# Proteins in supermeres from human DiFi colorectal cancer cell conditioned medium, isolated by size-exclusion chromatography (1 to 215 of 647)

Supermeres are small non-vesicular extracellular nanoparticles released by cells alongside extracellular vesicles and exomeres. Here they were collected by size-exclusion chromatography on an FPLC system from serum-free conditioned medium of DiFi colorectal cancer cells grown in a hollow-fiber bioreactor. The cells carry a lentiviral construct expressing TGFBI fused to mNeonGreen and a His tag, so TGFBI in this material includes both the native and the tagged protein.

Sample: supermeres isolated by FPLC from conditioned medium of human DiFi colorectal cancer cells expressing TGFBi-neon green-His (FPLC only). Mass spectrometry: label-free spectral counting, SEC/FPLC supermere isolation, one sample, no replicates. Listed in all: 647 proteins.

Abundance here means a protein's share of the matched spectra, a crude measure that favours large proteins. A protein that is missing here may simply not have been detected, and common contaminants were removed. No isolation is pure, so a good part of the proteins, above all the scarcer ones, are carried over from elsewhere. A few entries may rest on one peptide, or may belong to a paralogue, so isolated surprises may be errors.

gene_name,abundance (%),known_location
TGFBI,3.7,secreted and extracellular space
TKT,2.5,
GPI,1.8,cytoplasm and secreted
ALDOA,1.7,cytoplasm and myofibril
ENO1,1.1,cytoplasm and cell membrane
LDHA,1.1,cytoplasm
LDHB,1.1,cytoplasm and mitochondrion
YWHAE,1,nucleus and cytoplasm
FLNA,1,cytoplasm and cell cortex
FLNB,0.97,cytoplasm and cell cortex
YWHAZ,0.86,cytoplasm and melanosome
TPI1,0.84,cytoplasm
VCL,0.81,cell membrane and cell junction
PDIA4,0.8,endoplasmic reticulum and melanosome
CTSD,0.74,lysosome and melanosome
PGK1,0.69,cytoplasm and cytosol
CALR,0.65,endoplasmic reticulum and cytoplasm
HSPA5,0.64,endoplasmic reticulum and melanosome
GDI2,0.63,cytoplasm and membrane
MDH2,0.61,mitochondrion
LCP1,0.6,cytoplasm and cytoskeleton
PDIA3,0.59,endoplasmic reticulum and melanosome
IDH1,0.58,cytoplasm and cytosol
P4HB,0.56,endoplasmic reticulum and melanosome
ACTN4,0.56,nucleus and cytoplasm
LGMN,0.56,lysosome
HSPA8,0.55,cytoplasm and melanosome
EGFR,0.55,cell membrane and endoplasmic reticulum
GOT2,0.54,mitochondrion and cell membrane
ECM1,0.51,secreted and extracellular space
NME2,0.51,cytoplasm and cell projection
PGAM1,0.51,
DPP3,0.5,cytoplasm and cytosol
GSN,0.49,cytoplasm and cytoskeleton
PNP,0.48,cytoplasm
QSOX1,0.47,Golgi and secreted
ALDOC,0.45,
NPEPPS,0.44,cytoplasm and cytosol
HSP90AB1,0.44,cytoplasm and melanosome
HSP90AA1,0.44,nucleus and cytoplasm
ALDH1A1,0.44,cytoplasm and cytosol
YWHAG,0.43,cytoplasm and cytosol
EEF2,0.43,cytoplasm and nucleus
SPTBN1,0.42,cytoplasm and cytoskeleton
ENO2,0.41,cytoplasm and cell membrane
YWHAB,0.41,cytoplasm and melanosome
YWHAQ,0.4,cytoplasm
PCSK9,0.4,cytoplasm and secreted
FABP1,0.4,cytoplasm
TXNRD1,0.37,cytoplasm and nucleus
IQGAP1,0.37,cell membrane and nucleus
ACY1,0.36,cytoplasm
RNPEP,0.35,secreted
ACO1,0.35,
GDI1,0.34,cytoplasm and Golgi
ME1,0.34,cytoplasm
PDIA6,0.34,endoplasmic reticulum and cell membrane
ACTN1,0.33,cytoplasm and cytoskeleton
PLOD3,0.33,rough endoplasmic reticulum and endoplasmic reticulum
LMNA,0.33,nucleus and nucleoplasm
HEXB,0.33,lysosome and cytoplasmic vesicle
UBA1,0.33,cytoplasm and mitochondrion
CTSC,0.33,lysosome
LTA4H,0.32,cytoplasm
HSPH1,0.32,cytoplasm
SPTAN1,0.31,cytoplasm and cytoskeleton
PYGL,0.31,cytoplasm and cytosol
NCL,0.31,nucleus and nucleolus
HEXA,0.31,lysosome
GSS,0.3,
UGGT1,0.3,endoplasmic reticulum
ENO3,0.3,cytoplasm
CAP1,0.3,cell membrane
CDH17,0.3,cell membrane
MDH1,0.3,cytoplasm and cytosol
ACTB,0.3,cytoplasm and cytoskeleton
CNDP2,0.3,cytoplasm
GGH,0.3,secreted and extracellular space
TXNDC5,0.29,endoplasmic reticulum
AGRN,0.29,secreted and extracellular space
SERPINB1,0.29,secreted and cytoplasm
SFN,0.29,cytoplasm and nucleus
PEPD,0.28,
NME1,0.28,cytoplasm and nucleus
FTH1,0.28,cytoplasm and lysosome
DDB1,0.28,cytoplasm and nucleus
FTL,0.27,cytoplasmic vesicle and autophagosome
ECH1,0.27,mitochondrion and peroxisome
PLS1,0.26,cytoplasm and cell projection
PTK7,0.26,membrane and cell junction
GSR,0.26,mitochondrion and cytoplasm
GOT1,0.26,cytoplasm
TPP1,0.26,lysosome and melanosome
GUSB,0.26,lysosome
CAPN1,0.25,cytoplasm and cell membrane
AIFM1,0.25,mitochondrion and cytoplasm
DPP7,0.25,lysosome and cytoplasmic vesicle
ATIC,0.24,cytoplasm and cytosol
APP,0.24,cell membrane and membrane
HSPE1,0.24,mitochondrion
PLXNB2,0.24,cell membrane
SELENBP1,0.24,nucleus and cytoplasm
PSAT1,0.24,
PREP,0.23,cytoplasm
SPINT1,0.23,secreted and cytoplasm
APEH,0.23,cytoplasm
GANAB,0.23,endoplasmic reticulum and Golgi
C1QBP,0.23,mitochondrion and nucleus
TALDO1,0.23,nucleus and cytoplasm
GAPDH,0.23,cytoplasm and cytosol
DPYSL2,0.23,cytoplasm and cytosol
DPEP1,0.23,apical cell membrane and cell projection
XPNPEP1,0.22,cytoplasm and cytosol
PLTP,0.22,secreted and nucleus
HSPA1A,0.22,cytoplasm and nucleus
HADH,0.22,mitochondrion
YWHAH,0.22,
ST14,0.21,membrane
UGP2,0.21,cytoplasm
HSPA4,0.21,cytoplasm
ILF2,0.21,nucleus and nucleolus
PLS3,0.21,cytoplasm
PRDX1,0.21,cytoplasm and melanosome
PPIA,0.21,cytoplasm and secreted
DLD,0.21,mitochondrion and nucleus
SORD,0.2,mitochondrion and cell projection
VCP,0.2,cytoplasm and cytosol
CAT,0.2,peroxisome
ERP29,0.2,endoplasmic reticulum and melanosome
PSME1,0.19,
CTSA,0.19,lysosome
CAPZB,0.19,cytoplasm and cytoskeleton
PLBD2,0.19,lysosome
PRDX2,0.19,cytoplasm
MELTF,0.18,cell membrane
LANCL2,0.18,nucleus and cytoplasm
KRT19,0.18,
CS,0.17,mitochondrion
HDGF,0.17,nucleus and cytoplasm
NAMPT,0.17,nucleus and cytoplasm
FH,0.17,mitochondrion and cytoplasm
TPM4,0.17,cytoplasm and cytoskeleton
NAGLU,0.17,lysosome
NPM1,0.17,nucleus and nucleolus
TCN1,0.17,secreted
MANBA,0.17,lysosome
GLOD4,0.17,mitochondrion
GLB1,0.17,lysosome and cytoplasm
GNPDA1,0.17,cytoplasm
AZGP1,0.17,secreted
GSTP1,0.17,cytoplasm and mitochondrion
PAM,0.17,cytoplasmic vesicle and secretory vesicle membrane
ARSA,0.17,endoplasmic reticulum and lysosome
PGM2,0.17,cytoplasm and cytosol
PARK7,0.17,cell membrane and cytoplasm
LY75,0.17,membrane
SERPINB6,0.17,cytoplasm
ILF3,0.17,nucleus and nucleolus
AHCY,0.16,cytoplasm and melanosome
KRT8,0.16,cytoplasm and nucleus
RPIA,0.16,
NAXE,0.16,mitochondrion and secreted
EML2,0.16,cytoplasm and cytoskeleton
EEF1G,0.16,
AKR1C3,0.15,cytoplasm
EZR,0.15,apical cell membrane and cell projection
MTAP,0.15,cytoplasm and nucleus
SIAE,0.15,lysosome and cytoplasm
PABPC1,0.15,cytoplasm and stress granule
PRKCSH,0.15,endoplasmic reticulum
PTPRF,0.15,membrane
DAG1,0.15,secreted and extracellular space
CKB,0.15,cytoplasm and cytosol
PYGB,0.14,
OLA1,0.14,cytoplasm and nucleus
GLUD1,0.14,mitochondrion and endoplasmic reticulum
CES1,0.14,endoplasmic reticulum and cytoplasm
GAA,0.14,lysosome
HMGB1,0.14,nucleus and chromosome
CAPZA2,0.14,
GALNT6,0.14,Golgi
RNASET2,0.14,secreted and lysosome
SET,0.14,cytoplasm and cytosol
GALNT2,0.14,Golgi and secreted
GALNS,0.14,lysosome
API5,0.14,nucleus and cytoplasm
BCAT2,0.14,mitochondrion
CLSTN2,0.13,postsynaptic cell membrane and endoplasmic reticulum
PSME2,0.13,
SSB,0.13,nucleus
EEF1A1,0.13,cytoplasm and nucleus
DNPEP,0.13,cytoplasm
PAICS,0.13,
THOP1,0.13,cytoplasm
ACTC1,0.13,cytoplasm and cytoskeleton
IAH1,0.13,
KPNA4,0.13,cytoplasm and nucleus
GNS,0.13,lysosome
DDX39B,0.13,nucleus and cytoplasm
PRDX4,0.13,cytoplasm and endoplasmic reticulum
EIF4G1,0.13,cytoplasm and nucleus
APEX1,0.13,nucleus and nucleolus
KLK6,0.13,secreted and nucleus
MAN2B1,0.13,lysosome
EPHB2,0.13,cell membrane and cell projection
ANP32A,0.13,nucleus and cytoplasm
CAPZA1,0.12,cytoplasm and cytoskeleton
PLBD1,0.12,lysosome
DDR1,0.12,cell membrane and secreted
VIL1,0.12,cytoplasm and cytoskeleton
PRDX6,0.12,cytoplasm and lysosome
CTSZ,0.12,lysosome
GDA,0.12,
PNPO,0.12,
PGD,0.12,cytoplasm

Transketolase and glycolytic enzymes such as glucose-6-phosphate isomerase, aldolase A, enolase and lactate dehydrogenase rank near the top, alongside several 14-3-3 isoforms and ER chaperones, a pattern typical of this nanoparticle fraction. TGFBI leads the list, but its level partly reflects expression of the tagged transgene. EGFR is prominent, in keeping with the known overexpression of this receptor in DiFi cells.